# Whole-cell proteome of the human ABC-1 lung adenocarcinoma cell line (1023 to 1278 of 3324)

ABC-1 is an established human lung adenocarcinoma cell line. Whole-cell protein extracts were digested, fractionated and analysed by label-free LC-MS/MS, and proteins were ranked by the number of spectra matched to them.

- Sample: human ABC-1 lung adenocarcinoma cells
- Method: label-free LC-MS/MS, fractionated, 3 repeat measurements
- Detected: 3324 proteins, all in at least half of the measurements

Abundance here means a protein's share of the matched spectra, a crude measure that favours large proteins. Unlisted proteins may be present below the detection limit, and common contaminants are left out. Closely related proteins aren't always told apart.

| rank | gene | protein | share (%) | found in |
| --- | --- | --- | --- | --- |
| 1023 | TNPO1 | Transportin-1 | 0.021 | 3/3 |
| 1024 | MRPL4 | Large ribosomal subunit protein uL4m | 0.021 | 3/3 |
| 1025 | NPLOC4 | Nuclear protein localization protein 4 homolog | 0.021 | 3/3 |
| 1026 | CD99 | CD99 antigen | 0.021 | 3/3 |
| 1027 | MESD | LRP chaperone MESD | 0.021 | 3/3 |
| 1028 | ALDH9A1 | 4-trimethylaminobutyraldehyde dehydrogenase | 0.021 | 3/3 |
| 1029 | PGM2 | Phosphopentomutase | 0.021 | 3/3 |
| 1030 | RBM12 | RNA-binding protein 12 | 0.021 | 3/3 |
| 1031 | NSDHL | Sterol-4-alpha-carboxylate 3-dehydrogenase, decarboxylating | 0.021 | 3/3 |
| 1032 | ALDH7A1 | Alpha-aminoadipic semialdehyde dehydrogenase | 0.021 | 3/3 |
| 1033 | NIBAN1 | Protein Niban 1 | 0.021 | 3/3 |
| 1034 | HMGB3 | High mobility group protein B3 | 0.021 | 3/3 |
| 1035 | OCIAD1 | OCIA domain-containing protein 1 | 0.021 | 3/3 |
| 1036 | SAR1A | Small COPII coat GTPase SAR1A | 0.021 | 3/3 |
| 1037 | PATJ | InaD-like protein | 0.021 | 3/3 |
| 1038 | SLIRP | SRA stem-loop-interacting RNA-binding protein, mitochondrial | 0.021 | 3/3 |
| 1039 | ANLN | Anillin | 0.021 | 3/3 |
| 1040 | ARL8B | ADP-ribosylation factor-like protein 8B | 0.021 | 3/3 |
| 1041 | SF3A2 | Splicing factor 3A subunit 2 | 0.021 | 3/3 |
| 1042 | IGF2BP2 | Insulin-like growth factor 2 mRNA-binding protein 2 | 0.021 | 3/3 |
| 1043 | SUMF2 | Inactive C-alpha-formylglycine-generating enzyme 2 | 0.021 | 3/3 |
| 1044 | RPA2 | Replication protein A 32 kDa subunit | 0.021 | 3/3 |
| 1045 | GADD45GIP1 | Large ribosomal subunit protein mL64 | 0.021 | 3/3 |
| 1046 | PPCS | Phosphopantothenate--cysteine ligase | 0.021 | 3/3 |
| 1047 | CRABP2 | Cellular retinoic acid-binding protein 2 | 0.021 | 3/3 |
| 1048 | MAPK1 | Mitogen-activated protein kinase 1 | 0.021 | 3/3 |
| 1049 | SMS | Spermine synthase | 0.021 | 3/3 |
| 1050 | ERP44 | Endoplasmic reticulum resident protein 44 | 0.021 | 3/3 |
| 1051 | IGBP1 | Immunoglobulin-binding protein 1 | 0.021 | 2/3 |
| 1052 | ZW10 | Centromere/kinetochore protein zw10 homolog | 0.021 | 3/3 |
| 1053 | FKBP1A | Peptidyl-prolyl cis-trans isomerase FKBP1A | 0.021 | 3/3 |
| 1054 | SPTBN2 | Spectrin beta chain, non-erythrocytic 2 | 0.021 | 3/3 |
| 1055 | STXBP2 | Syntaxin-binding protein 2 | 0.021 | 3/3 |
| 1056 | FHL2 | Four and a half LIM domains protein 2 | 0.02 | 3/3 |
| 1057 | LARP1 | La-related protein 1 | 0.02 | 3/3 |
| 1058 | UBE2N | Ubiquitin-conjugating enzyme E2 N | 0.02 | 3/3 |
| 1059 | MYBBP1A | Myb-binding protein 1A | 0.02 | 3/3 |
| 1060 | TRIR | Telomerase RNA component interacting RNase | 0.02 | 3/3 |
| 1061 | SLC25A12 | Electrogenic aspartate/glutamate antiporter SLC25A12, mitochondrial | 0.02 | 3/3 |
| 1062 | DENR | Density-regulated protein | 0.02 | 3/3 |
| 1063 | CPNE3 | Copine-3 | 0.02 | 3/3 |
| 1064 | PSMD6 | 26S proteasome non-ATPase regulatory subunit 6 | 0.02 | 3/3 |
| 1065 | GSTP1 | Glutathione S-transferase P | 0.02 | 3/3 |
| 1066 | SMC3 | Structural maintenance of chromosomes protein 3 | 0.02 | 3/3 |
| 1067 | IDH3A | Isocitrate dehydrogenase [NAD] subunit alpha, mitochondrial | 0.02 | 3/3 |
| 1068 | RPS18 | Small ribosomal subunit protein uS13 | 0.02 | 3/3 |
| 1069 | G3BP2 | Ras GTPase-activating protein-binding protein 2 | 0.02 | 3/3 |
| 1070 | LZTFL1 | Leucine zipper transcription factor-like protein 1 | 0.02 | 3/3 |
| 1071 | SCYL1 | N-terminal kinase-like protein | 0.02 | 3/3 |
| 1072 | LEMD2 | LEM domain-containing protein 2 | 0.02 | 3/3 |
| 1073 | OTUB1 | Ubiquitin thioesterase OTUB1 | 0.02 | 3/3 |
| 1074 | EXOC3 | Exocyst complex component 3 | 0.02 | 3/3 |
| 1075 | ANK3 | Ankyrin-3 | 0.02 | 3/3 |
| 1076 | STX4 | Syntaxin-4 | 0.02 | 3/3 |
| 1077 | NAA15 | N-alpha-acetyltransferase 15, NatA auxiliary subunit | 0.02 | 3/3 |
| 1078 | PTGES2 | Prostaglandin E synthase 2 | 0.02 | 3/3 |
| 1079 | NKX2-1 | Homeobox protein Nkx-2.1 | 0.02 | 3/3 |
| 1080 | SIAE | Sialate O-acetylesterase | 0.02 | 3/3 |
| 1081 | SMC4 | Structural maintenance of chromosomes protein 4 | 0.02 | 3/3 |
| 1082 | NPC1 | NPC intracellular cholesterol transporter 1 | 0.02 | 3/3 |
| 1083 | HCFC1 | Host cell factor 1 | 0.02 | 3/3 |
| 1084 | RPS21 | Small ribosomal subunit protein eS21 | 0.02 | 3/3 |
| 1085 | CCDC124 | Coiled-coil domain-containing protein 124 | 0.02 | 3/3 |
| 1086 | AVL9 | Late secretory pathway protein AVL9 homolog | 0.02 | 3/3 |
| 1087 | ATAD2 | ATPase family AAA domain-containing protein 2 | 0.02 | 3/3 |
| 1088 | RCC2 | Protein RCC2 | 0.02 | 3/3 |
| 1089 | AFG3L2 | Mitochondrial inner membrane m-AAA protease component AFG3L2 | 0.02 | 3/3 |
| 1090 | TWF1 | Twinfilin-1 | 0.02 | 3/3 |
| 1091 | GPS1 | COP9 signalosome complex subunit 1 | 0.02 | 3/3 |
| 1092 | MRPS31 | Small ribosomal subunit protein mS31 | 0.02 | 3/3 |
| 1093 | TMED4 | Transmembrane emp24 domain-containing protein 4 | 0.02 | 3/3 |
| 1094 | NUDT21 | Cleavage and polyadenylation specificity factor subunit 5 | 0.02 | 2/3 |
| 1095 | PPP1R12A | Protein phosphatase 1 regulatory subunit 12A | 0.02 | 3/3 |
| 1096 | MRTO4 | mRNA turnover protein 4 homolog | 0.02 | 3/3 |
| 1097 | CRK | Adapter molecule crk | 0.02 | 3/3 |
| 1098 | PRKRA | Interferon-inducible double-stranded RNA-dependent protein kinase activator A | 0.02 | 3/3 |
| 1099 | INF2 | Inverted formin-2 | 0.02 | 3/3 |
| 1100 | ACAD8 | Isobutyryl-CoA dehydrogenase, mitochondrial | 0.02 | 3/3 |
| 1101 | SORD | Sorbitol dehydrogenase | 0.02 | 3/3 |
| 1102 | GALK1 | Galactokinase | 0.02 | 3/3 |
| 1103 | ITPRID2 | Protein ITPRID2 | 0.02 | 3/3 |
| 1104 | SOD1 | Superoxide dismutase [Cu-Zn] | 0.02 | 3/3 |
| 1105 | SF3B3 | Splicing factor 3B subunit 3 | 0.02 | 3/3 |
| 1106 | GRPEL1 | GrpE protein homolog 1, mitochondrial | 0.02 | 3/3 |
| 1107 | ARAP1 | Arf-GAP with Rho-GAP domain, ANK repeat and PH domain-containing protein 1 | 0.019 | 3/3 |
| 1108 | CRYZ | Quinone oxidoreductase | 0.019 | 3/3 |
| 1109 | EIF3E | Eukaryotic translation initiation factor 3 subunit E | 0.019 | 3/3 |
| 1110 | CTH | Cystathionine gamma-lyase | 0.019 | 3/3 |
| 1111 | PEA15 | Astrocytic phosphoprotein PEA-15 | 0.019 | 3/3 |
| 1112 | ZPR1 | Zinc finger protein ZPR1 | 0.019 | 3/3 |
| 1113 | MRPL12 | Large ribosomal subunit protein bL12m | 0.019 | 3/3 |
| 1114 | DPM1 | Dolichol-phosphate mannosyltransferase subunit 1 | 0.019 | 3/3 |
| 1115 | ABHD14B | Putative protein-lysine deacylase ABHD14B | 0.019 | 3/3 |
| 1116 | PCYOX1 | Prenylcysteine oxidase 1 | 0.019 | 3/3 |
| 1117 | RPL23 | Large ribosomal subunit protein uL14 | 0.019 | 3/3 |
| 1118 | HMGB1 | High mobility group protein B1 | 0.019 | 2/3 |
| 1119 | STMN1 | Stathmin | 0.019 | 3/3 |
| 1120 | FKBP15 | FK506-binding protein 15 | 0.019 | 3/3 |
| 1121 | PGM3 | Phosphoacetylglucosamine mutase | 0.019 | 3/3 |
| 1122 | SRSF9 | Serine/arginine-rich splicing factor 9 | 0.019 | 2/3 |
| 1123 | EMC2 | ER membrane protein complex subunit 2 | 0.019 | 3/3 |
| 1124 | UQCRC1 | Cytochrome b-c1 complex subunit 1, mitochondrial | 0.019 | 3/3 |
| 1125 | ANXA7 | Annexin A7 | 0.019 | 3/3 |
| 1126 | GOLM2 | Protein GOLM2 | 0.019 | 3/3 |
| 1127 | HEBP1 | Heme-binding protein 1 | 0.019 | 3/3 |
| 1128 | EXOC5 | Exocyst complex component 5 | 0.019 | 3/3 |
| 1129 | GRIPAP1 | GRIP1-associated protein 1 | 0.019 | 3/3 |
| 1130 | MPST | 3-mercaptopyruvate sulfurtransferase | 0.019 | 3/3 |
| 1131 | TIPRL | TIP41-like protein | 0.019 | 3/3 |
| 1132 | DYNC1LI2 | Cytoplasmic dynein 1 light intermediate chain 2 | 0.019 | 3/3 |
| 1133 | DLGAP5 | Disks large-associated protein 5 | 0.019 | 3/3 |
| 1134 | EEF1E1 | Eukaryotic translation elongation factor 1 epsilon-1 | 0.019 | 3/3 |
| 1135 | AP1G1 | AP-1 complex subunit gamma-1 | 0.019 | 3/3 |
| 1136 | H1-0 | Histone H1.0 | 0.019 | 3/3 |
| 1137 | MRPS26 | Small ribosomal subunit protein mS26 | 0.019 | 3/3 |
| 1138 | ATP2B4 | Plasma membrane calcium-transporting ATPase 4 | 0.019 | 3/3 |
| 1139 | TFG | Protein TFG | 0.019 | 3/3 |
| 1140 | COPS4 | COP9 signalosome complex subunit 4 | 0.019 | 3/3 |
| 1141 | SLC25A4 | ADP/ATP translocase 1 | 0.019 | 3/3 |
| 1142 | LZIC | Protein LZIC | 0.019 | 3/3 |
| 1143 | STK3 | Serine/threonine-protein kinase 3 | 0.019 | 3/3 |
| 1144 | FKBP14 | Peptidyl-prolyl cis-trans isomerase FKBP14 | 0.019 | 3/3 |
| 1145 | EPS15L1 | Epidermal growth factor receptor substrate 15-like 1 | 0.019 | 3/3 |
| 1146 | ENDOD1 | Endonuclease domain-containing 1 protein | 0.019 | 3/3 |
| 1147 | PNN | Pinin | 0.019 | 3/3 |
| 1148 | SGSH | N-sulphoglucosamine sulphohydrolase | 0.019 | 3/3 |
| 1149 | HCCS | Holocytochrome c-type synthase | 0.019 | 3/3 |
| 1150 | H6PD | GDH/6PGL endoplasmic bifunctional protein | 0.019 | 3/3 |
| 1151 | TOMM40 | Mitochondrial import receptor subunit TOM40 homolog | 0.019 | 3/3 |
| 1152 | LMAN2 | Vesicular integral-membrane protein VIP36 | 0.019 | 3/3 |
| 1153 | SYTL2 | Synaptotagmin-like protein 2 | 0.018 | 3/3 |
| 1154 | PPT1 | Palmitoyl-protein thioesterase 1 | 0.018 | 3/3 |
| 1155 | H2AZ1 | Histone H2A.Z | 0.018 | 3/3 |
| 1156 | RPS14 | Small ribosomal subunit protein uS11 | 0.018 | 3/3 |
| 1157 | RPL5 | Large ribosomal subunit protein uL18 | 0.018 | 3/3 |
| 1158 | SPCS3 | Signal peptidase complex subunit 3 | 0.018 | 3/3 |
| 1159 | CDH1 | Cadherin-1 | 0.018 | 3/3 |
| 1160 | AIP | AH receptor-interacting protein | 0.018 | 3/3 |
| 1161 | FAM114A1 | Protein NOXP20 | 0.018 | 3/3 |
| 1162 | POF1B | Protein POF1B | 0.018 | 3/3 |
| 1163 | NUP214 | Nuclear pore complex protein Nup214 | 0.018 | 3/3 |
| 1164 | NAA50 | N-alpha-acetyltransferase 50 | 0.018 | 3/3 |
| 1165 | RNH1 | Ribonuclease inhibitor | 0.018 | 3/3 |
| 1166 | DYNC1LI1 | Cytoplasmic dynein 1 light intermediate chain 1 | 0.018 | 3/3 |
| 1167 | ARID1A | AT-rich interactive domain-containing protein 1A | 0.018 | 3/3 |
| 1168 | BRD4 | Bromodomain-containing protein 4 | 0.018 | 3/3 |
| 1169 | PMVK | Phosphomevalonate kinase | 0.018 | 3/3 |
| 1170 | DHCR7 | 7-dehydrocholesterol reductase | 0.018 | 3/3 |
| 1171 | FN3KRP | Ketosamine-3-kinase | 0.018 | 3/3 |
| 1172 | ITPA | Inosine triphosphate pyrophosphatase | 0.018 | 3/3 |
| 1173 | MYO1C | Unconventional myosin-Ic | 0.018 | 3/3 |
| 1174 | PEX14 | Peroxisomal membrane protein PEX14 | 0.018 | 3/3 |
| 1175 | PRKAR2A | cAMP-dependent protein kinase type II-alpha regulatory subunit | 0.018 | 3/3 |
| 1176 | MSI2 | RNA-binding protein Musashi homolog 2 | 0.018 | 3/3 |
| 1177 | REEP6 | Receptor expression-enhancing protein 6 | 0.018 | 3/3 |
| 1178 | FLII | Protein flightless-1 homolog | 0.018 | 3/3 |
| 1179 | RPS6 | Small ribosomal subunit protein eS6 | 0.018 | 3/3 |
| 1180 | PTGES3 | Prostaglandin E synthase 3 | 0.018 | 3/3 |
| 1181 | LIN7C | Protein lin-7 homolog C | 0.018 | 3/3 |
| 1182 | SNX1 | Sorting nexin-1 | 0.018 | 3/3 |
| 1183 | STS | Steryl-sulfatase | 0.018 | 3/3 |
| 1184 | OSBPL3 | Oxysterol-binding protein-related protein 3 | 0.018 | 3/3 |
| 1185 | AKR1B1 | Aldo-keto reductase family 1 member B1 | 0.018 | 3/3 |
| 1186 | GPX8 | Probable glutathione peroxidase 8 | 0.018 | 3/3 |
| 1187 | GLRX3 | Glutaredoxin-3 | 0.018 | 3/3 |
| 1188 | METTL26 | Methyltransferase-like 26 | 0.018 | 3/3 |
| 1189 | PRMT5 | Protein arginine N-methyltransferase 5 | 0.018 | 3/3 |
| 1190 | TARDBP | TAR DNA-binding protein 43 | 0.018 | 3/3 |
| 1191 | PABPN1 | Polyadenylate-binding protein 2 | 0.018 | 3/3 |
| 1192 | COX5A | Cytochrome c oxidase subunit 5A, mitochondrial | 0.018 | 3/3 |
| 1193 | RPL35A | Large ribosomal subunit protein eL33 | 0.018 | 3/3 |
| 1194 | HIBCH | 3-hydroxyisobutyryl-CoA hydrolase, mitochondrial | 0.018 | 3/3 |
| 1195 | RETREG3 | Reticulophagy regulator 3 | 0.018 | 3/3 |
| 1196 | B3GNT6 | Acetylgalactosaminyl-O-glycosyl-glycoprotein beta-1,3-N-acetylglucosaminyltransferase | 0.018 | 3/3 |
| 1197 | DPP9 | Dipeptidyl peptidase 9 | 0.018 | 3/3 |
| 1198 | SCAMP1 | Secretory carrier-associated membrane protein 1 | 0.018 | 3/3 |
| 1199 | RPL30 | Large ribosomal subunit protein eL30 | 0.018 | 3/3 |
| 1200 | TM9SF2 | Transmembrane 9 superfamily member 2 | 0.017 | 3/3 |
| 1201 | CSNK2A2 | Casein kinase II subunit alpha' | 0.017 | 2/3 |
| 1202 | EIF3F | Eukaryotic translation initiation factor 3 subunit F | 0.017 | 3/3 |
| 1203 | CAMK2D | Calcium/calmodulin-dependent protein kinase type II subunit delta | 0.017 | 3/3 |
| 1204 | TMEM63A | Mechanosensitive cation channel TMEM63A | 0.017 | 3/3 |
| 1205 | RPL26 | Large ribosomal subunit protein uL24 | 0.017 | 3/3 |
| 1206 | LARS1 | Leucine--tRNA ligase, cytoplasmic | 0.017 | 3/3 |
| 1207 | GTF2F1 | General transcription factor IIF subunit 1 | 0.017 | 3/3 |
| 1208 | ARPC5 | Actin-related protein 2/3 complex subunit 5 | 0.017 | 3/3 |
| 1209 | GRHPR | Glyoxylate reductase/hydroxypyruvate reductase | 0.017 | 3/3 |
| 1210 | NUP93 | Nuclear pore complex protein Nup93 | 0.017 | 3/3 |
| 1211 | APOOL | MICOS complex subunit MIC27 | 0.017 | 3/3 |
| 1212 | SHTN1 | Shootin-1 | 0.017 | 3/3 |
| 1213 | ASPSCR1 | Tether containing UBX domain for GLUT4 | 0.017 | 3/3 |
| 1214 | IFI35 | Interferon-induced 35 kDa protein | 0.017 | 3/3 |
| 1215 | LNPEP | Leucyl-cystinyl aminopeptidase | 0.017 | 3/3 |
| 1216 | PSMB2 | Proteasome subunit beta type-2 | 0.017 | 3/3 |
| 1217 | NOLC1 | Nucleolar and coiled-body phosphoprotein 1 | 0.017 | 3/3 |
| 1218 | UFD1 | Ubiquitin recognition factor in ER-associated degradation protein 1 | 0.017 | 3/3 |
| 1219 | RHOG | Rho-related GTP-binding protein RhoG | 0.017 | 3/3 |
| 1220 | RFC4 | Replication factor C subunit 4 | 0.017 | 2/3 |
| 1221 | GAA | Lysosomal alpha-glucosidase | 0.017 | 3/3 |
| 1222 | CSTF3 | Cleavage stimulation factor subunit 3 | 0.017 | 3/3 |
| 1223 | NTPCR | Cancer-related nucleoside-triphosphatase | 0.017 | 3/3 |
| 1224 | RPL38 | Large ribosomal subunit protein eL38 | 0.017 | 3/3 |
| 1225 | OXSR1 | Serine/threonine-protein kinase OSR1 | 0.017 | 3/3 |
| 1226 | MYCBP | c-Myc-binding protein | 0.017 | 3/3 |
| 1227 | PDHA1 | Pyruvate dehydrogenase E1 component subunit alpha, somatic form, mitochondrial | 0.017 | 3/3 |
| 1228 | ITGB1 | Integrin beta-1 | 0.017 | 3/3 |
| 1229 | TIMM50 | Mitochondrial import inner membrane translocase subunit TIM50 | 0.017 | 3/3 |
| 1230 | DHFR | Dihydrofolate reductase | 0.017 | 3/3 |
| 1231 | DHX15 | ATP-dependent RNA helicase DHX15 | 0.017 | 3/3 |
| 1232 | SRSF5 | Serine/arginine-rich splicing factor 5 | 0.017 | 3/3 |
| 1233 | VPS28 | Vacuolar protein sorting-associated protein 28 homolog | 0.017 | 3/3 |
| 1234 | MAT2B | Methionine adenosyltransferase 2 subunit beta | 0.017 | 3/3 |
| 1235 | MOGS | Mannosyl-oligosaccharide glucosidase | 0.017 | 3/3 |
| 1236 | EIF2B1 | Translation initiation factor eIF2B subunit alpha | 0.017 | 3/3 |
| 1237 | MRPL1 | Large ribosomal subunit protein uL1m | 0.017 | 3/3 |
| 1238 | PDS5B | Sister chromatid cohesion protein PDS5 homolog B | 0.017 | 3/3 |
| 1239 | UCHL5 | Ubiquitin carboxyl-terminal hydrolase isozyme L5 | 0.017 | 3/3 |
| 1240 | PRPSAP1 | Phosphoribosyl pyrophosphate synthase-associated protein 1 | 0.017 | 3/3 |
| 1241 | VTA1 | Vacuolar protein sorting-associated protein VTA1 homolog | 0.017 | 3/3 |
| 1242 | RPS11 | Small ribosomal subunit protein uS17 | 0.017 | 3/3 |
| 1243 | ARPC3 | Actin-related protein 2/3 complex subunit 3 | 0.017 | 3/3 |
| 1244 | UBXN1 | UBX domain-containing protein 1 | 0.017 | 2/3 |
| 1245 | SARNP | SAP domain-containing ribonucleoprotein | 0.017 | 3/3 |
| 1246 | CDK5 | Cyclin-dependent kinase 5 | 0.017 | 3/3 |
| 1247 | RBM4 | RNA-binding protein 4 | 0.017 | 3/3 |
| 1248 | ACSL5 | Long-chain-fatty-acid--CoA ligase 5 | 0.017 | 3/3 |
| 1249 | ABCF1 | ATP-binding cassette sub-family F member 1 | 0.017 | 3/3 |
| 1250 | MET | Hepatocyte growth factor receptor | 0.017 | 3/3 |
| 1251 | RPL10 | Large ribosomal subunit protein uL16 | 0.016 | 3/3 |
| 1252 | APMAP | Adipocyte plasma membrane-associated protein | 0.016 | 3/3 |
| 1253 | LGALS1 | Galectin-1 | 0.016 | 3/3 |
| 1254 | AGFG1 | Arf-GAP domain and FG repeat-containing protein 1 | 0.016 | 3/3 |
| 1255 | F11R | Junctional adhesion molecule A | 0.016 | 3/3 |
| 1256 | ATP5PD | ATP synthase peripheral stalk subunit d, mitochondrial | 0.016 | 3/3 |
| 1257 | VPS37B | Vacuolar protein sorting-associated protein 37B | 0.016 | 3/3 |
| 1258 | DNAJC17 | DnaJ homolog subfamily C member 17 | 0.016 | 3/3 |
| 1259 | SH3BGRL | Adapter SH3BGRL | 0.016 | 3/3 |
| 1260 | RELA | Transcription factor p65 | 0.016 | 3/3 |
| 1261 | SNAP29 | Synaptosomal-associated protein 29 | 0.016 | 3/3 |
| 1262 | ITGA2 | Integrin alpha-2 | 0.016 | 3/3 |
| 1263 | RPL15 | Large ribosomal subunit protein eL15 | 0.016 | 3/3 |
| 1264 | VTI1B | Vesicle transport through interaction with t-SNAREs homolog 1B | 0.016 | 3/3 |
| 1265 | DCTPP1 | dCTP pyrophosphatase 1 | 0.016 | 3/3 |
| 1266 | SULT1A3 | Sulfotransferase 1A3 | 0.016 | 3/3 |
| 1267 | FAM177A1 | Protein FAM177A1 | 0.016 | 3/3 |
| 1268 | CTSB | Cathepsin B | 0.016 | 3/3 |
| 1269 | H1-1 | Histone H1.1 | 0.016 | 3/3 |
| 1270 | GTF2B | Transcription initiation factor IIB | 0.016 | 3/3 |
| 1271 | EPHX1 | Epoxide hydrolase 1 | 0.016 | 3/3 |
| 1272 | ACAA1 | 3-ketoacyl-CoA thiolase, peroxisomal | 0.016 | 3/3 |
| 1273 | FOXK1 | Forkhead box protein K1 | 0.016 | 3/3 |
| 1274 | VPS26A | Vacuolar protein sorting-associated protein 26A | 0.016 | 3/3 |
| 1275 | COPZ1 | Coatomer subunit zeta-1 | 0.016 | 3/3 |
| 1276 | RAB3GAP2 | Rab3 GTPase-activating protein non-catalytic subunit | 0.016 | 3/3 |
| 1277 | INPP4B | Inositol polyphosphate 4-phosphatase type II | 0.016 | 3/3 |
| 1278 | EIF3H | Eukaryotic translation initiation factor 3 subunit H | 0.016 | 3/3 |